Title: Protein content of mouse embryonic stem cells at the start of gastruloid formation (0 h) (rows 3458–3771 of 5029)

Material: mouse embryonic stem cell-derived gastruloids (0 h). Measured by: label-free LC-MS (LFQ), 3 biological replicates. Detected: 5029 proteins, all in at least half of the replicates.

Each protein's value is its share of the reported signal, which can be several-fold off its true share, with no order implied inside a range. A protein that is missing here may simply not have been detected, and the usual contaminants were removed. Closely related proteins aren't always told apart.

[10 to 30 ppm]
2310022A10Rik; Aak1; Aar2; Abcb1b/Abcb1a; Abcc1; Abhd12; Abl2; Acad11.
Actr8; Adat2; Ahdc1; Ak3; Akr1e2; Ankrd13a; Anpep; Apaf1.
Arhgap32; Arhgap5; Arid2; Arnt; Asf1b; Atr; Bag4; Bin2.
Bnip1; Brd1; Bri3bp; Brwd1; Bst2; Bub1; Bud23; Calb2.
Camsap3; Capn2; Ccdc117; Ccdc12; Ccdc22; Ccnk; Cd81; Cdca5.
Cdk2ap1/Cdk2ap2; Cecr2; Cenpe; Cenpf; Chmp1a; Chmp3; Chp1; Chuk.
Ciao2b; Cisd3; Cog2; Commd2; Cpped1; Ctdspl2; Cul4a; Dab2ip.
Daxx; Dctn3; Ddrgk1; Ddx31; Decr2; Dhps; Dhx35; Dlgap4.
Dpp9; Dync1li2; E2f4; Ech1; Elp5; Emc3; Epcam; Eppk1.
Eps15; Ergic3; Eri3; Etfdh; Exoc7; Exoc8; Ezh1; F11r.
Fam76b; Fbxl18; Fech; Fgd1; Fignl1; Fnbp1l; Fntb; Focad.
Foxk2; FRRS1; Fryl; Fsd1; Fto; Ftsj1; Galm; Galnt1.
Galt; Gemin2; Gemin6; Glb1; Gm17067; Gm45808; Golph3; Gpn3.
Grb7; Grtp1; Gsk3a; Gsn; Gtf3c2; H2ax; H6pd; Hax1.
Hdac3; Hgh1; Htt; Ints12; Ints14; Ints8; Itga3; Itgav.
Itsn1; Jade3; Kank2; Kat6b; Kdm4a; Kdm4c; Kdsr; Klc1.
Klc4; Lad1; Lias; Lztfl1; Man2b1; Man2c1; Map2k6; Mark3/Mark1.
Mboat7; Med15; Med16; Med24; Med8; Minpp1; Mipep; Mlf2.
Mme; Mob4; Mpc2; Mpp7; Mrpl18; Mrpl2; Mrpl27; Mrpl48.
Mrpl50; Mrpl55; Mrps18a; Mrps21; Mrps24; Msh3; Mtfr1l; Myadm.
Myo6; Nanp; Nars2; Naxd; Nbas; Ncam1; Ncapg2; Nceh1.
Ncor2; Nde1; Ndrg3; Ndufaf1; Ndufaf2; Ndufb7; Nectin2; Nek9.
Nf1; Nfrkb; Nfxl1; Nit1; Nkrf; Nme7; Nqo2; Nrde2.
Nudt4; Nuf2; Nufip1; Oxa1l; Oxnad1; Paip1; Pak1; Pard6b.
Patl1; Pcbp3; Pdpk1; Pex5; Pgpep1; Phf11; Pigt; Pld3.
Pls1; Plscr1; Poglut2; Polr1f; Polr2i; Polr2k; Polr3e; Pom121.
Ppp2r2d; Ppp3ca; Ppp4r3b; Ppt1; Praf2; Prkab1; Prkcd; Prkra.
Ptcd2; Q3TQI7 (Splicing factor C9orf78 homolog); Q922M7 (Ashwin); Rabep2; Rabl6; Rad23a; Ramac; Reep5.
Retreg3; Rhot2; Riok3; Rmdn3; Rmnd5a; Rnf7; Rock1; Rock2.
Rpap2; Rpp38; Rrp36; Rrp8; Rtf2; Saal1; Scaf4; Sdhaf2.
Sdhd; Sepsecs; Serpinb9b; Setd6; Sgo2a; Sh3bp1; Sh3glb1; Shoc2.
Slc25a22; Slc44a1; Smarcal1; Smc6; Smg5; Sos1; Srek1; Ss18.
Stk26; Strip1; Strn; Stx7; Stx8; Suds3; Suv39h2; Syap1.
Syf2; Tab1; Tacc2; Taf1; Taf10; Tanc1; Tango6; Tarbp1.
Tbc1d17; Tbcc; Tbk1; Tbp/Tbpl2; Tcf25; Tead1; Tgs1; Thyn1.
Tipin; Tjap1; Tmem14c; Tmem201; Tmem41b; Tmx2; Tor1aip1; Tox4.
Tp53; Tpmt; Tprkb; Triobp; Trmt10a; Tsr2; Ttc9c; Txn2.
Tyw1; Ube2f; Ube2r2; Ulk1; Usp16; Usp22; Vamp8; Vps33b.
Vps52; Vrk3; Wnk3; Xpo6; Zc3hav1; Zcchc3; Zfpl1; Zmiz2.
Znf462; Znf593.